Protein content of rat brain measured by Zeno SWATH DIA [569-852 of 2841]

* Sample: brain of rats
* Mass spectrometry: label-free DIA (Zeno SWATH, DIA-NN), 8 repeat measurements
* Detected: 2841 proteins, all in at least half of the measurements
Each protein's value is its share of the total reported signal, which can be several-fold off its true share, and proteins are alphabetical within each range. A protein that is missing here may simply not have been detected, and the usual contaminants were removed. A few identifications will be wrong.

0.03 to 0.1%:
* Aars1, Alanine--tRNA ligase, cytoplasmic [P50475]
* Acp1, Low molecular weight phosphotyrosine protein phosphatase [P41498]
* Aldh2, Aldehyde dehydrogenase, mitochondrial [P11884]
* Anxa3, Annexin A3 [P14669]
* Ap1b1, AP-1 complex subunit beta-1 [P52303]
* Atl1, Atlastin-1 [Q6PST4]
* Cacna2d1, Voltage-dependent calcium channel subunit alpha-2/delta-1 [P54290]
* Cadm1, Cell adhesion molecule 1 [Q6AYP5]
* Cadm4, Cell adhesion molecule 4 [Q1WIM1]
* Cdk5rap3, CDK5 regulatory subunit-associated protein 3 [Q9JLH7]
* Cndp2, Cytosolic non-specific dipeptidase [Q6Q0N1]
* Csnk2b, Casein kinase II subunit beta [P67874]
* Diaph1, Protein diaphanous homolog 1 [F1M775]
* Dlg2, Disks large homolog 2 [Q63622]
* Echs1, Enoyl-CoA hydratase, mitochondrial [P14604]
* Eef1g, Elongation factor 1-gamma [Q68FR6]
* Fabp7, Fatty acid-binding protein, brain [P55051]
* Fahd2a, Oxaloacetate tautomerase Fahd2a, mitochondrial [B2RYW9]
* Fau, Small ribosomal subunit protein eS30 [P62864]
* Gnas, Guanine nucleotide-binding protein G(s) subunit alpha isoforms short [P63095]
* Gnaz, Guanine nucleotide-binding protein G(z) subunit alpha [P19627]
* Gpr158, Metabotropic glycine receptor [D4A6L0]
* Gstm5, Glutathione S-transferase Mu 5 [Q9Z1B2]
* H1-0, Histone H1.0 [P43278]
* Hsbp1, Heat shock factor-binding protein 1 [Q8K3X8]
* Letm1, Mitochondrial proton/calcium exchanger protein [Q5XIN6]
* Macroh2a1, Core histone macro-H2A.1 [Q02874]
* Mapk3, Mitogen-activated protein kinase 3 [P21708]
* Mapre2, Microtubule-associated protein RP/EB family member 2 [Q3B8Q0]
* Myl9, Myosin regulatory light polypeptide 9 [Q64122]
* Ncl, Nucleolin [P13383]
* Ndufa5, NADH dehydrogenase [ubiquinone] 1 alpha subcomplex subunit 5 [Q63362]
* Nrcam, Neuronal cell adhesion molecule [P97686]
* Oat, Ornithine aminotransferase, mitochondrial [P04182]
* Pdxk, Pyridoxal kinase [O35331]
* Pgd, 6-phosphogluconate dehydrogenase, decarboxylating [P85968]
* Ppp3cb, Serine/threonine-protein phosphatase 2B catalytic subunit beta isoform [P20651]
* Prepl, Prolyl endopeptidase-like [Q5HZA6]
* Prkar2a, cAMP-dependent protein kinase type II-alpha regulatory subunit [P12368]
* Psma7, Proteasome subunit alpha type-7 [P48004]
* Psmb1, Proteasome subunit beta type-1 [P18421]
* Rab18, Ras-related protein Rab-18 [Q5EB77]
* Rpl10, Large ribosomal subunit protein uL16 [Q6PDV7]
* Rpl10a, Large ribosomal subunit protein uL1 [P62907]
* Rpl12, Large ribosomal subunit protein uL11 [P23358]
* Rpl14, Large ribosomal subunit protein eL14 [Q63507]
* Rpl15, Large ribosomal subunit protein eL15 [P61314]
* Rpl22, Large ribosomal subunit protein eL22 [P47198]
* Rpl24, Large ribosomal subunit protein eL24 [P83732]
* Rpl8, Large ribosomal subunit protein uL2 [P62919]
* Rps18, Small ribosomal subunit protein uS13 [P62271]
* Rps21, Small ribosomal subunit protein eS21 [P05765]
* Rps27, Small ribosomal subunit protein eS27 [Q71TY3]
* Rps4x, Small ribosomal subunit protein eS4 [P62703]
* Scn2b, Sodium channel regulatory subunit beta-2 [P54900]
* Scp2, Sterol carrier protein 2 [P11915]
* Sfxn3, Sideroflexin-3 [Q9JHY2]
* Sh3glb2, Endophilin-B2 [Q5PPJ9]
* Slc3a2, Amino acid transporter heavy chain SLC3A2 [Q794F9]
* Srcin1, SRC kinase signaling inhibitor 1 [Q9QXY2]
* Srsf2, Serine/arginine-rich splicing factor 2 [Q6PDU1]
* St13, Hsc70-interacting protein [P50503]
* Vcan, Versican core protein [Q9ERB4]
* Wasf1, Actin-binding protein WASF1 [Q5BJU7]

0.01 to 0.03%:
* A1m, Alpha-1-macroglobulin [Q63041]
* Abi1, Abl interactor 1 [Q9QZM5]
* Aco1, Cytoplasmic aconitate hydratase [Q63270]
* Acsl6, Long-chain-fatty-acid--CoA ligase 6 [P33124]
* Acyp2, Acylphosphatase-2 [P35745]
* Add3, Gamma-adducin [Q62847]
* Adh5, Alcohol dehydrogenase class-3 [P12711]
* Adk, Adenosine kinase [Q64640]
* Alcam, CD166 antigen [O35112]
* Aldh7a1, Alpha-aminoadipic semialdehyde dehydrogenase [Q64057]
* Anks1b, Ankyrin repeat and sterile alpha motif domain-containing protein 1B [P0C6S7]
* Aprt, Adenine phosphoribosyltransferase [P36972]
* Arf6, ADP-ribosylation factor 6 [P62332]
* Arl3, ADP-ribosylation factor-like protein 3 [P37996]
* Arl6ip5, PRA1 family protein 3 [Q9ES40]
* Arpc5, Actin-related protein 2/3 complex subunit 5 [Q4KLF8]
* Arpp19, cAMP-regulated phosphoprotein 19 [Q712U5]
* Atic, Bifunctional purine biosynthesis protein ATIC [O35567]
* Blmh, Bleomycin hydrolase [P70645]
* Bpnt1, 3'(2'),5'-bisphosphate nucleotidase 1 [Q9Z1N4]
* Bsn, Protein bassoon [O88778]
* Camk1, Calcium/calmodulin-dependent protein kinase type 1 [Q63450]
* Camk4, Calcium/calmodulin-dependent protein kinase type IV [P13234]
* Camkv, CaM kinase-like vesicle-associated protein [Q63092]
* Capn2, Calpain-2 catalytic subunit [Q07009]
* Cbs, Cystathionine beta-synthase [P32232]
* Cdc37, Hsp90 co-chaperone Cdc37 [Q63692]
* Ces1d, Carboxylesterase 1D [P16303]
* Clasp2, CLIP-associating protein 2 [Q99JD4]
* Clic4, Chloride intracellular channel protein 4 [Q9Z0W7]
* Coro1b, Coronin-1B [O89046]
* Crip2, Cysteine-rich protein 2 [P36201]
* Crk, Adapter molecule crk [Q63768]
* Csnk2a1, Casein kinase II subunit alpha [P19139]
* Cspg5, Chondroitin sulfate proteoglycan 5 [Q9ERQ6]
* Csrp1, Cysteine and glycine-rich protein 1 [P47875]
* Ctnnb1, Catenin beta-1 [Q9WU82]
* Ctsb, Cathepsin B [P00787]
* Cyth2, Cytohesin-2 [P63035]
* Dctn1, Dynactin subunit 1 [P28023]
* Ddb1, DNA damage-binding protein 1 [Q9ESW0]
* Ddt, D-dopachrome decarboxylase [P80254]
* Ddx1, ATP-dependent RNA helicase DDX1 [Q641Y8]
* Dlg1, Disks large homolog 1 [Q62696]
* Dnaja1, DnaJ homolog subfamily A member 1 [P63036]
* Dnm2, Dynamin-2 [P39052]
* Dpp6, A-type potassium channel modulatory protein DPP6 [P46101]
* Dync1li1, Cytoplasmic dynein 1 light intermediate chain 1 [Q9QXU8]
* Dync1li2, Cytoplasmic dynein 1 light intermediate chain 2 [Q62698]
* Eef1d, Elongation factor 1-delta [Q68FR9]
* Elob, Elongin-B [P62870]
* Eloc, Elongin-C [P83941]
* Enpp6, Glycerophosphocholine cholinephosphodiesterase ENPP6 [B0BND0]
* Ensa, Alpha-endosulfine [P60841]
* Epdr1, Mammalian ependymin-related protein 1 [Q5XII0]
* Ephb6, Ephrin type-B receptor 6 [P0C0K7]
* Epn1, Epsin-1 [O88339]
* Esd, S-formylglutathione hydrolase [B0BNE5]
* Etfb, Electron transfer flavoprotein subunit beta [Q68FU3]
* Ezr, Ezrin [P31977]
* Fam162a, Protein FAM162A [Q4QQV3]
* Gabarapl2, Gamma-aminobutyric acid receptor-associated protein-like 2 [P60522]
* Gabra1, Gamma-aminobutyric acid receptor subunit alpha-1 [P62813]
* Gabrb3, Gamma-aminobutyric acid receptor subunit beta-3 [P63079]
* Gad2, Glutamate decarboxylase 2 [Q05683]
* Glod4, Glyoxalase domain-containing protein 4 [Q5I0D1]
* Glrx3, Glutaredoxin-3 [Q9JLZ1]
* Gpd2, Glycerol-3-phosphate dehydrogenase, mitochondrial [P35571]
* Gpr37l1, G-protein coupled receptor 37-like 1 [Q9QYC5]
* Gps1, COP9 signalosome complex subunit 1 [P97834]
* Gria2, Glutamate receptor 2 [P19491]
* Grm3, Metabotropic glutamate receptor 3 [P31422]
* Gsn, Gelsolin [Q68FP1]
* Gstt2, Glutathione S-transferase theta-2 [P30713]
* H1-5, Histone H1.5 [D3ZBN0]
* H2az1, Histone H2A.Z [P0C0S7]
* Hagh, Hydroxyacylglutathione hydrolase, mitochondrial [O35952]
* Hapln1, Hyaluronan and proteoglycan link protein 1 [P03994]
* Hdgfl3, Hepatoma-derived growth factor-related protein 3 [Q923W4]
* Hnrnph1, Heterogeneous nuclear ribonucleoprotein H [Q8VHV7]
* Hnrnpl, Heterogeneous nuclear ribonucleoprotein L [F1LQ48]
* Hp1bp3, Heterochromatin protein 1-binding protein 3 [Q6P747]
* Hpcal4, Hippocalcin-like protein 4 [P35332]
* Hsd17b12, Very-long-chain 3-oxoacyl-CoA reductase [Q6P7R8]
* Hyou1, Hypoxia up-regulated protein 1 [Q63617]
* Idh1, Isocitrate dehydrogenase [NADP] cytoplasmic [P41562]
* Impact, Protein IMPACT [Q5GFD9]
* Ivd, Isovaleryl-CoA dehydrogenase, mitochondrial [P12007]
* Kcnab2, Voltage-gated potassium channel subunit beta-2 [P62483]
* Khdrbs1, KH domain-containing, RNA-binding, signal transduction-associated protein 1 [Q91V33]
* Kif2a, Kinesin-like protein KIF2A [Q9WV63]
* Kif5a, Kinesin heavy chain isoform 5A [Q6QLM7]
* L1cam, Neural cell adhesion molecule L1 [Q05695]
* Lap3, Cytosol aminopeptidase [Q68FS4]
* Lgi1, Leucine-rich glioma-inactivated protein 1 [Q8K4Y5]
* Lin7a, Protein lin-7 homolog A [Q9Z250]
* Lmna, Prelamin-A/C [P48679]
* Lonp1, Lon protease homolog, mitochondrial [Q924S5]
* Lrpprc, Leucine-rich PPR motif-containing protein, mitochondrial [Q5SGE0]
* Lrrc8a, Volume-regulated anion channel subunit LRRC8A [Q4V8I7]
* Lsamp, Limbic system-associated membrane protein [Q62813]
* Lxn, Latexin [Q64361]
* Maob, Amine oxidase [flavin-containing] B [P19643]
* Map4, Microtubule-associated protein 4 [Q5M7W5]
* Marcks, Myristoylated alanine-rich C-kinase substrate [P30009]
* Matr3, Matrin-3 [P43244]
* Mpp2, MAGUK p55 subfamily member 2 [D3ZAA9]
* Myo1d, Unconventional myosin-Id [Q63357]
* Ndufb1, NADH dehydrogenase [ubiquinone] 1 beta subcomplex subunit 1 [P0DN35]
* Nexn, Nexilin [Q9Z2J4]
* Nsfl1c, NSFL1 cofactor p47 [O35987]
* Ntm, Neurotrimin [Q62718]
* Nudc, Nuclear migration protein nudC [Q63525]
* Nudt3, Diphosphoinositol polyphosphate phosphohydrolase 1 [Q566C7]
* Nutf2, Nuclear transport factor 2 [P61972]
* Ogt, UDP-N-acetylglucosamine--peptide N-acetylglucosaminyltransferase 110 kDa subunit [P56558]
* Oxr1, Oxidation resistance protein 1 [Q4V8B0]
* P4hb, Protein disulfide-isomerase [P04785]
* Pabpc1, Polyadenylate-binding protein 1 [Q9EPH8]
* Pacs1, Phosphofurin acidic cluster sorting protein 1 [O88588]
* Pak2, Serine/threonine-protein kinase PAK 2 [Q64303]
* Pcsk1n, ProSAAS [Q9QXU9]
* Pde1b, Dual specificity calcium/calmodulin-dependent 3',5'-cyclic nucleotide phosphodiesterase 1B [Q01066]
* Pdk2, [Pyruvate dehydrogenase (acetyl-transferring)] kinase isozyme 2, mitochondrial [Q64536]
* Pgls, 6-phosphogluconolactonase [P85971]
* Phgdh, D-3-phosphoglycerate dehydrogenase [O08651]
* Pi4ka, Phosphatidylinositol 4-kinase alpha [O08662]
* Pip4k2a, Phosphatidylinositol 5-phosphate 4-kinase type-2 alpha [Q9R0I8]
* Plcb1, 1-phosphatidylinositol 4,5-bisphosphate phosphodiesterase beta-1 [P10687]
* Pld3, 5'-3' exonuclease PLD3 [Q5FVH2]
* Plgrkt, Plasminogen receptor (KT) [D4ACN8]
* Pls3, Plastin-3 [Q63598]
* Ppme1, Protein phosphatase methylesterase 1 [Q4FZT2]
* Ppp1cc, Serine/threonine-protein phosphatase PP1-gamma catalytic subunit [P63088]
* Ppp1r1b, Protein phosphatase 1 regulatory subunit 1B [Q6J4I0]
* Ppp1r9b, Neurabin-2 [O35274]
* Ppp2r2a, Serine/threonine-protein phosphatase 2A 55 kDa regulatory subunit B alpha isoform [P36876]
* Ppp2r5b, Serine/threonine-protein phosphatase 2A 56 kDa regulatory subunit beta isoform [Q80W83]
* Prkcd, Protein kinase C delta type [P09215]
* Prkce, Protein kinase C epsilon type [P09216]
* Prkcg, Protein kinase C gamma type [P63319]
* Prpsap2, Phosphoribosyl pyrophosphate synthase-associated protein 2 [O08618]
* Prxl2a, Peroxiredoxin-like 2A [Q6AXX6]
* Psma2, Proteasome subunit alpha type-2 [P17220]
* Psma3, Proteasome subunit alpha type-3 [P18422]
* Psma4, Proteasome subunit alpha type-4 [P21670]
* Psma5, Proteasome subunit alpha type-5 [P34064]
* Psma6, Proteasome subunit alpha type-6 [P60901]
* Psmb4, Proteasome subunit beta type-4 [P34067]
* Psmb5, Proteasome subunit beta type-5 [P28075]
* Psmb7, Proteasome subunit beta type-7 [Q9JHW0]
* Psmc1, 26S proteasome regulatory subunit 4 [P62193]
* Psmc3, 26S proteasome regulatory subunit 6A [Q63569]
* Psmc4, 26S proteasome regulatory subunit 6B [Q63570]
* Psmd13, 26S proteasome non-ATPase regulatory subunit 13 [B0BN93]
* Purb, Transcriptional regulator protein Pur-beta [Q68A21]
* Pvalb, Parvalbumin alpha [P02625]
* Rab14, Ras-related protein Rab-14 [P61107]
* Rab3b, Ras-related protein Rab-3B [Q63941]
* Rab8a, Ras-related protein Rab-8A [P35280]
* Rad23b, UV excision repair protein RAD23 homolog B [Q4KMA2]
* Rbmx, RNA-binding motif protein, X chromosome [Q4V898]
* Rgs7, Regulator of G-protein signaling 7 [P49803]
* Rheb, GTP-binding protein Rheb [Q62639]
* Rlc-a, Myosin regulatory light chain RLC-A [P13832]
* Rnpep, Aminopeptidase B [O09175]
* Rph3a, Rabphilin-3A [P47709]
* Rpl11, Large ribosomal subunit protein uL5 [P62914]
* Rpl17, Large ribosomal subunit protein uL22 [P24049]
* Rpl19, Large ribosomal subunit protein eL19 [P84100]
* Rpl21, Large ribosomal subunit protein eL21 [P20280]
* Rpl23, Large ribosomal subunit protein uL14 [P62832]
* Rpl27, Large ribosomal subunit protein eL27 [P61354]
* Rpl27a, Large ribosomal subunit protein uL15 [P18445]
* Rpl3, Large ribosomal subunit protein uL3 [P21531]
* Rpl31, Large ribosomal subunit protein eL31 [P62902]
* Rpl36, Large ribosomal subunit protein eL36 [P39032]
* Rpl7, Large ribosomal subunit protein uL30 [P05426]
* Rplp0, Large ribosomal subunit protein uL10 [P19945]
* Rps11, Small ribosomal subunit protein uS17 [P62282]
* Rps28, Small ribosomal subunit protein eS28 [P62859]
* Rps7, Small ribosomal subunit protein eS7 [P62083]
* Rras, Ras-related protein R-Ras [D3Z8L7]
* Rtcb, RNA-splicing ligase RtcB homolog [Q6AYT3]
* Samm50, Sorting and assembly machinery component 50 homolog [Q6AXV4]
* Sar1b, Small COPII coat GTPase SAR1B [Q5HZY2]
* Sccpdh, Saccharopine dehydrogenase-like oxidoreductase [Q6AY30]
* Sdhd, Succinate dehydrogenase [ubiquinone] cytochrome b small subunit, mitochondrial [Q6PCT8]
* Septin9, Septin-9 [Q9QZR6]
* Serpina1, Alpha-1-antiproteinase [P17475]
* Set, Protein SET [Q63945]
* Sfxn5, Sideroflexin-5 [Q8CFD0]
* Sgip1, SH3-containing GRB2-like protein 3-interacting protein 1 [P0DJJ3]
* Sgta, Small glutamine-rich tetratricopeptide repeat-containing protein alpha [O70593]
* Slc27a1, Long-chain fatty acid transport protein 1 [P97849]
* Slc38a3, Sodium-coupled neutral amino acid transporter 3 [Q9JHZ9]
* Slc6a1, Sodium- and chloride-dependent GABA transporter 1 [P23978]
* Slc6a17, Sodium-dependent neutral amino acid transporter SLC6A17 [P31662]
* Snx3, Sorting nexin-3 [Q5U211]
* Srsf5, Serine/arginine-rich splicing factor 5 [Q09167]
* Stmn2, Stathmin-2 [P21818]
* Sub1, Activated RNA polymerase II transcriptional coactivator p15 [Q63396]
* Syncrip, Heterogeneous nuclear ribonucleoprotein Q [Q7TP47]
* Synpo, Synaptopodin [Q9Z327]
* Synpr, Synaptoporin [P22831]
* Tecr, Very-long-chain enoyl-CoA reductase [Q64232]
* Them4, Acyl-coenzyme A thioesterase THEM4 [Q566R0]
* Timm9, Mitochondrial import inner membrane translocase subunit Tim9 [Q9WV97]
* Tmem30a, Cell cycle control protein 50A [Q6AY41]
* Tmod2, Tropomodulin-2 [P70566]
* Tomm40, Mitochondrial import receptor subunit TOM40 homolog [Q75Q40]
* Trappc3, Trafficking protein particle complex subunit 3 [Q5U1Z2]
* Trim3, Tripartite motif-containing protein 3 [O70277]
* Tst, Thiosulfate sulfurtransferase [P24329]
* Txnl1, Thioredoxin-like protein 1 [Q920J4]
* Ube2d2b, Ubiquitin-conjugating enzyme E2 D2B [P70711]
* Vamp1, Vesicle-associated membrane protein 1 [Q63666]
* Vps4a, Vacuolar protein sorting-associated protein 4A [Q793F9]
* Wars1, Tryptophan--tRNA ligase, cytoplasmic [Q6P7B0]
* Ykt6, Synaptobrevin homolog YKT6 [Q5EGY4]